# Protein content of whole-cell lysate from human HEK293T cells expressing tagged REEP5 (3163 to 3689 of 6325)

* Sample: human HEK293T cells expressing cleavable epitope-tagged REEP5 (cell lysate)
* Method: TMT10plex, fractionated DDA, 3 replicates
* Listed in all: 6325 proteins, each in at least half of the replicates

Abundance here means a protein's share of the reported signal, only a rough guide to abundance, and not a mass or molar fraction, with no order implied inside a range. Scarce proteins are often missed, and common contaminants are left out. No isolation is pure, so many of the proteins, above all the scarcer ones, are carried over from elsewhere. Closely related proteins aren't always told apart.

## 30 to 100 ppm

* AAK1
* ACAP2
* ACBD5
* ADCY9
* ADISSP
* AFG2B
* ALG2
* AMBRA1
* AMPD2
* AMPH
* ANKZF1
* APOOL
* ARFGAP1
* ARHGAP1
* ARHGEF7
* ARL2
* ARL8A
* ARPC1B
* ASH2L
* ATP1B1
* ATP5PF
* BBS2
* BBX
* BCL2L13
* BDH2
* BNIP2
* BRCA2
* BTBD2
* CCDC138
* CCDC50
* CEP128
* CHAF1B
* CHAMP1
* COL6A1
* COP1
* COPS7B
* COQ9
* CPNE8
* CTSA
* DAAM1
* DCAF8
* DCUN1D4
* DDI2
* DHRS7
* DHRS7B
* DPF2
* ELAVL2
* EP400
* EPB41L5
* ERG28
* EXT2
* FADS1
* FAM98B
* FAT1
* FDXR
* FRAS1
* FRG1
* FXN
* GALNT4
* GATAD2B
* GDAP1
* GDE1
* GRK2
* GTF2H2
* HAUS4
* HDAC6
* HEXIM1
* HJURP
* HLA-A
* HLA-B
* HMGCR
* HMOX1
* ICMT
* IFT81
* INPPL1
* IPO8
* IRGQ
* ITGAV
* JMJD4
* JPH1
* KANK2
* KATNAL1
* KCT2
* KDM5C
* KIF1C
* KMT2B
* LMTK2
* LONP2
* LRRCC1
* LSG1
* MAGI3
* MAP2K7
* MBNL1
* MCM3AP
* MEN1
* METTL16
* MGAT2
* MIB1
* MICU2
* MIER1
* MORC3
* MRPL27
* MRPS7
* MTCH1
* MTX2
* NADK2
* NAT14
* NDRG2
* NDUFB10
* NFRKB
* NFXL1
* NGDN
* NGLY1
* NHEJ1
* NIN
* NKAP
* NOP9
* NOTCH3
* NRF1
* NSMCE2
* NTMT1
* NUCKS1
* NUDT3
* NUP35
* NUP43
* NUP85
* OSBPL1A
* OXCT1
* PAAF1
* PDCD10
* PEX1
* PFDN1
* PIGC
* PIP4K2B
* PIR
* PLD3
* PM20D2
* PNPLA6
* POFUT1
* POLR2G
* PPCS
* PPIL2
* PPP1R9B
* PQBP1
* PRCC
* PRDM10
* PRKAR1B
* PRKCI
* PRRC1
* QKI
* QSOX2
* RAB5IF
* RABEP2
* RALB
* RANBP9
* RBM15B
* RBM33
* RBM42
* RELL1
* RNF123
* RNF14
* RNGTT
* RNMT
* RPGRIP1L
* RPP30
* RRAGA
* RTTN
* SCAMP1
* SCARF2
* SCD
* SDF2L1
* SEC13
* SIL1
* SKIC2
* SLC30A5
* SLC6A15
* SMG9
* SNX4
* SNX7
* SP1
* SPRYD4
* SUN2
* TAB1
* TACO1
* TBCK
* TDP2
* TDRD3
* THADA
* TMEM161A
* TMEM259
* TMEM30A
* TMX2
* TOR1A
* TOR1B
* TRPS1
* TSC1
* TUBE1
* TXN2
* TYW1
* UBAC1
* UGP2
* UNK
* USP16
* USP4
* VAC14
* VPS33A
* WNK2
* XPO6
* YARS2
* ZBTB33
* ZDHHC5
* ZMYM2
* ZNF106
* ZYG11B

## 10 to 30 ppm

* AASS
* ABHD14B
* ABR
* ACP2
* ACSF3
* ACY1
* AKT1S1
* ALAS1
* ALG13
* ANKRD50
* ANO10
* APOL2
* ARFGAP2
* ARHGAP18
* ARID4B
* ATF7IP
* ATG16L1
* ATP7A
* ATP7B
* AURKB
* BRAF
* BRCA1
* BRD7
* C12orf57
* C1orf198
* C8orf33
* C9orf78
* CCDC117
* CCPG1
* CCZ1B
* CD63
* CDKN2AIPNL
* CDKN2C
* CDR2
* CEP164
* CEP192
* CEP78
* CHD9
* CHDH
* CHML
* CHMP4B
* CHMP6
* CIRBP
* CNOT3
* CNST
* COG5
* COLGALT2
* CRBN
* CREB1
* CROCC
* CRYBG3
* CTDP1
* CTIF
* CTU1
* CUL2
* CUSTOS
* CUTA
* DAGLB
* DDA1
* DGKE
* DHFR
* DIS3L
* DLG1
* DNAAF10
* DNPH1
* DOCK11
* DPH6
* DPYSL4
* DTNA
* DUSP11
* DYNC2LI1
* EAPP
* EDEM3
* EEF1AKMT4
* EI24
* EIF2AK4
* EIPR1
* ENDOD1
* ERCC1
* ESPL1
* EXOC6B
* FAH
* FAM120B
* FAM169A
* FARP1
* FCHO2
* FHIT
* FHL3
* FPGT
* GEMIN8
* GPAT3
* GPR89A
* GRK3
* GTPBP3
* GULP1
* H1-0
* H3-7
* HAUS5
* HEATR6
* HIBCH
* HMGN5
* HPCAL1
* HYCC1
* HYPK
* IDI1
* IFT140
* IMPACT
* IQSEC1
* JAM3
* KATNB1
* KBTBD6
* KBTBD7
* KDM2B
* KIAA0586
* KIF16B
* KIF17
* KLHL26
* LAMTOR2
* LAMTOR3
* LEO1
* LPCAT3
* LSM4
* LSM8
* MAN1B1
* MAP4K5
* MAP9
* MCRS1
* MEMO1
* METAP2
* MFN1
* MID1
* MPDZ
* MPP7
* MRPS26
* MRPS6
* MTARC1
* MTHFR
* MTIF2
* MTRF1L
* MYG1
* MYRF
* MYSM1
* NCBP2
* NCBP3
* NCOA2
* NDUFAF7
* NDUFC2
* NEDD1
* NFKB1
* NFS1
* NIBAN2
* NISCH
* NLE1
* NOPCHAP1
* NT5C
* NT5C3A
* NUDCD1
* NUDCD2
* NUDCD3
* NUP58
* OSGEP
* P3H2
* PAK4
* PAPOLG
* PARD6B
* PDK3
* PDLIM7
* PDXK
* PEPD
* PEX5
* PFKFB2
* PHC2
* PHF2
* PHKA1
* PHKB
* PIEZO1
* PIGA
* PIGG
* PIK3R3
* PIP4K2A
* PKP4
* POGZ
* POLR1F
* POLR2C
* PPM1B
* PPP1R21
* PPP1R3F
* PPP3CC
* PPT2
* PRIM1
* PRKAA1
* PRKAA2
* PRKD3
* PRORP
* PRPS1
* PSMC3IP
* PSMG3
* QPCTL
* RABGGTB
* RABL3
* RAD54L2
* RADIL
* RAPGEF6
* RBFOX2
* RCL1
* RECQL5
* RELCH
* RER1
* RIC8B
* RMC1
* RMND1
* RMND5A
* RNF10
* RNF138
* RNF214
* RNPC3
* RPRD1A
* RRAGD
* RSRC2
* RTEL1
* RTN2
* RUSF1
* RWDD1
* RWDD4
* SC5D
* SCFD2
* SCRN1
* SEMA3D
* SEMA3E
* SEPHS1
* SEPTIN10
* SERPINB1
* SESN2
* SETD3
* SF1
* SH3PXD2B
* SHKBP1
* SIN3B
* SIPA1
* SLAIN1
* SLC12A4
* SLC12A7
* SLC27A1
* SLC33A1
* SLC6A8
* SLC7A6OS
* SMAD1
* SMYD3
* SNAP47
* SNX8
* SPATA2
* SRRM1
* STAG1
* STK11IP
* STK25
* STK3
* STOM
* STXBP4
* SUCO
* SYAP1
* SYF2
* SYNGR2
* SYPL1
* TAF7
* TAOK3
* TARBP1
* TARBP2
* TARS3
* TBCC
* TCF25
* THAP12
* TIA1
* TM9SF3
* TMEM115
* TMEM126A
* TMEM135
* TNIP2
* TP53I11
* TRAPPC5
* TRIM2
* TRIO
* TSEN2
* TTC38
* TUBGCP6
* TUT7
* U2AF1
* U2AF1L4
* UBA5
* UBE2G2
* UBE2J1
* UBE2S
* UBN2
* UBXN1
* UCK2
* ULBP2
* USP25
* USP32
* UTP11
* VAMP4
* VIPAS39
* VMP1
* VPS11
* VPS16
* WASF1
* WIZ
* WWP2
* ZCCHC3
* ZMYM3
* ZNF207
* ZNF277
* ZNF516
* ZNRD2
* ZZZ3